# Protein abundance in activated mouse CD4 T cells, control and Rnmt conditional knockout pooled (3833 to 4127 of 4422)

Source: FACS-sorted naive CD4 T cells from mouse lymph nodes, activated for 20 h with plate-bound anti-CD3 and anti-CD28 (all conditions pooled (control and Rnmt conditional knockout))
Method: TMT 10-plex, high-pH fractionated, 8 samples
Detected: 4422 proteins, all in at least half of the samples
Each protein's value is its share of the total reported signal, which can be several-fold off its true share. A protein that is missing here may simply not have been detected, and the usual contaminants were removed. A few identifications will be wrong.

| gene | abundance (ppm) |
| --- | --- |
| Dna2 | 32 |
| Cdk17/Cdk18/Cdk16 | 32 |
| Znf281 | 32 |
| Alcam | 32 |
| Nudt6 | 32 |
| Gale | 32 |
| Katnb1 | 32 |
| Krit1 | 32 |
| Ppp1r10 | 32 |
| Pdlim4 | 32 |
| Clk2 | 32 |
| Lars2 | 32 |
| Ubac1 | 32 |
| Vbp1 | 32 |
| Gtf2h4 | 32 |
| Cenpc | 32 |
| Mrpl23 | 32 |
| Tacc2 | 32 |
| Creb1 | 31 |
| Stx12 | 31 |
| Pdcl | 31 |
| Tp53rkb | 31 |
| Polr3f/Prl5a1 | 31 |
| Incenp | 31 |
| Coq4 | 31 |
| Col4a1 | 31 |
| Oxa1l | 31 |
| Fbxl15 | 31 |
| Mterf1a/Mterf1b | 31 |
| Tbc1d13 | 31 |
| Tatdn1 | 31 |
| Aggf1 | 31 |
| Mtrf1l | 31 |
| Zhx1 | 31 |
| Usp22/Usp27x | 31 |
| Fmo5 | 31 |
| Tti2 | 31 |
| Hps6 | 31 |
| Psmd10 | 31 |
| Fam204a | 31 |
| Srf | 31 |
| Ing4 | 31 |
| Mta3 | 31 |
| Pdcd7 | 31 |
| R3hdm4 | 31 |
| Znf280c | 31 |
| Bcas2 | 30 |
| Ext2 | 30 |
| Eif4enif1 | 30 |
| Nek1 | 30 |
| Ints8 | 30 |
| Actr8 | 30 |
| Hmg20b | 30 |
| Cops8 | 30 |
| Med15 | 30 |
| Riok1 | 30 |
| Fam177a1 | 30 |
| Fanci | 30 |
| Sts | 30 |
| Churc1 | 30 |
| Slc12a6 | 30 |
| Leng1 | 30 |
| Rgl2 | 30 |
| Pigb | 30 |
| Plekha1 | 30 |
| Trim35 | 30 |
| L3mbtl2 | 30 |
| Ccne1 | 30 |
| Sh3bp5l | 30 |
| Snapc2 | 30 |
| Gfi1 | 30 |
| Aim2 | 30 |
| Recql | 30 |
| Txndc11 | 30 |
| Slc30a5 | 30 |
| Ifit2 | 30 |
| Bcl7a | 30 |
| Ttc5 | 30 |
| Ttpal | 30 |
| Epsti1 | 30 |
| Tyw1 | 29 |
| Rnf14 | 29 |
| Ppm1k | 29 |
| Pgghg | 29 |
| Naa30 | 29 |
| Rrm2b | 29 |
| Slc4a7 | 29 |
| Trim30a | 29 |
| Derl2 | 29 |
| Htatip2 | 29 |
| Zc3hav1l | 29 |
| Qdpr | 29 |
| Q8VE95 | 29 |
| Slc35c1 | 29 |
| Slc25a36/Slc25a33 | 29 |
| Nudcd2 | 29 |
| Bach1 | 29 |
| Tada1 | 29 |
| Yif1b | 29 |
| Actr6 | 29 |
| Ahsa2 | 29 |
| Fcho1 | 29 |
| Cox18 | 29 |
| Abraxas1 | 29 |
| Nars2 | 28 |
| Cdk7 | 28 |
| Napg | 28 |
| Top3a | 28 |
| Tmem87a | 28 |
| Il12rb1 | 28 |
| Acbd6 | 28 |
| Ddx11 | 28 |
| Ap4e1 | 28 |
| Tnfsf11 | 28 |
| Ccdc77 | 28 |
| Foxo1 | 28 |
| Tmc8 | 28 |
| Pag1 | 28 |
| Egr2 | 28 |
| Setdb2 | 28 |
| Bdp1 | 28 |
| Hdac4 | 28 |
| Chst2 | 28 |
| Cd37 | 28 |
| Tgs1 | 28 |
| Pisd | 28 |
| Abitram | 28 |
| Rusf1 | 28 |
| Depdc5 | 28 |
| Galnt6 | 27 |
| Itga6 | 27 |
| Cep97 | 27 |
| Sap30l | 27 |
| Traf4 | 27 |
| Rfxap | 27 |
| Vps8 | 27 |
| Dgat1 | 27 |
| Ctss | 27 |
| Notch2 | 27 |
| Rpap2 | 27 |
| Prkar2a | 27 |
| Hagh | 27 |
| Mrpl40 | 27 |
| Ercc6l | 27 |
| Ngrn | 27 |
| Thnsl1 | 27 |
| Lsm12 | 27 |
| Pars2 | 27 |
| Tmem38b | 27 |
| Stxbp5 | 27 |
| Rab24 | 27 |
| Dapk3 | 27 |
| Fignl1 | 27 |
| Csnk1e | 27 |
| Coq8b | 27 |
| Slc9a8 | 27 |
| Minpp1 | 27 |
| Blzf1 | 27 |
| Thg1l | 27 |
| Prdm10 | 27 |
| Tmem223 | 27 |
| Gpbp1 | 27 |
| Foxn3 | 27 |
| Pdpk1 | 27 |
| Arhgap11a | 26 |
| Nr2c1 | 26 |
| Atp5pd | 26 |
| Spg21 | 26 |
| Pikfyve | 26 |
| Golph3 | 26 |
| Sephs2 | 26 |
| Pafah1b3 | 26 |
| Cdca8 | 26 |
| Otud6b | 26 |
| Sidt2 | 26 |
| Polr2m | 26 |
| Trappc4 | 26 |
| Hdac6 | 26 |
| Bin3 | 26 |
| Atp8b2 | 26 |
| Wdr13 | 26 |
| Bub1b | 26 |
| Nme3 | 26 |
| Pop5 | 26 |
| Golga1 | 26 |
| Micu2 | 26 |
| Sco2 | 26 |
| Mrpl49 | 26 |
| Oxnad1 | 26 |
| Zbtb7a | 26 |
| Mnt | 26 |
| Cep120 | 26 |
| Mavs | 25 |
| Fam117a/Glcci1/Fam117b | 25 |
| Wrap73 | 25 |
| Ehhadh | 25 |
| Prag1 | 25 |
| Sgpp1 | 25 |
| Ksr1 | 25 |
| Bag1 | 25 |
| Swt1 | 25 |
| Cd1d1/Cd1d2 | 25 |
| Ttf2 | 25 |
| Map2k6 | 25 |
| Rab23 | 25 |
| Rce1 | 25 |
| Znhit2 | 25 |
| Rft1 | 25 |
| Pdxp | 25 |
| Hace1 | 25 |
| Sh3bp5 | 25 |
| Wtap | 25 |
| Nedd9 | 25 |
| Gbe1 | 25 |
| Dop1b | 25 |
| Eif5a | 25 |
| Bcl10 | 25 |
| Tiprl | 25 |
| Ppme1 | 25 |
| Peak1 | 25 |
| Hsh2d | 25 |
| Scaf1 | 25 |
| Shq1 | 25 |
| Pdxdc1 | 24 |
| Dcp2 | 24 |
| Syvn1 | 24 |
| Smg5 | 24 |
| Mlycd | 24 |
| Dhx40 | 24 |
| Trim44 | 24 |
| Inpp1 | 24 |
| C2cd2l | 24 |
| Crlf2 | 24 |
| Q91WD4 | 24 |
| Mllt3 | 24 |
| Mapk7 | 24 |
| Ccndbp1 | 24 |
| Gtpbp8 | 24 |
| Ampd3 | 24 |
| Alkbh3 | 24 |
| Adgre5 | 24 |
| Rpp40 | 24 |
| Flvcr1 | 24 |
| Fhip2b | 24 |
| Mfsd10 | 24 |
| Gnpat | 24 |
| Pbxip1 | 24 |
| Ankrd16 | 24 |
| Tstd2 | 24 |
| Maoa | 24 |
| Ilrun | 24 |
| Snrnp48 | 24 |
| Hmox2 | 24 |
| Vdac3 | 24 |
| Rfx5 | 24 |
| Kansl2 | 24 |
| Fbxl8 | 23 |
| Thoc3 | 23 |
| Camsap1 | 23 |
| Nucks1 | 23 |
| Ctsa | 23 |
| Ubqln1/Ubqln4/Ubqln2 | 23 |
| Rttn | 23 |
| Mcm10 | 23 |
| Ammecr1l | 23 |
| Adck5 | 23 |
| Cenpu | 23 |
| Col1a1 | 23 |
| Snx16 | 23 |
| Smg7 | 23 |
| Smyd3 | 23 |
| Zmym3 | 23 |
| Sephs1 | 23 |
| Tnfrsf9 | 23 |
| Yipf5 | 23 |
| Tp53 | 22 |
| Mink1 | 22 |
| Pik3cg | 22 |
| Gmeb2 | 22 |
| Vps29 | 22 |
| Uvssa | 22 |
| Taf1d | 22 |
| Fam133b | 22 |
| Znf276 | 22 |
| Mppe1 | 22 |
| Ldb1 | 22 |
| Lef1 | 22 |
| Ccnd2/Ccnd1 | 22 |
| Cpap | 22 |
| Gys1 | 22 |
| Glul | 22 |
| Cnot6 | 22 |
| Tgfbr3 | 22 |
| Ghdc | 22 |
| Abl2 | 22 |